**Gallus gallus SLC25A10, Uncharacterized protein**

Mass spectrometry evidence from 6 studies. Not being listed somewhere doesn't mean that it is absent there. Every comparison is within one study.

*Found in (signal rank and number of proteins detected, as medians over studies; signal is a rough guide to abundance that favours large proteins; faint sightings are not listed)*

• liver | no. 470 of 3300 (2 studies, 320 to 630)
• chondrogenic micromass culture | no. 1200 of 5900 (1 study)
• DT40 cells | no. 1500 of 4100 (1 study)
• midbrain | no. 3900 of 5800 (1 study)

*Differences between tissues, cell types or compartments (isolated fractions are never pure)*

• migrasomes (trypsin) vs cell body [Gallus gallus embryo cells]: 1.7-fold higher (n=2)